## CHRD – Constitutive plastid-lipid associated protein, Solanum lycopersicum [A0RZC9]

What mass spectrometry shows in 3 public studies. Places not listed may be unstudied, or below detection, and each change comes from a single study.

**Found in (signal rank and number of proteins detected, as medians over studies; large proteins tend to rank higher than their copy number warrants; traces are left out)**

- leaf [rank 300 of 2100 (1 study)]
- stamen [rank 530 of 2100 (1 study)]

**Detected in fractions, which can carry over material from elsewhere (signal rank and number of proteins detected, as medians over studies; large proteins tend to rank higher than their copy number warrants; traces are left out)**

- phloem exudate [rank 440 of 1900 (1 study)]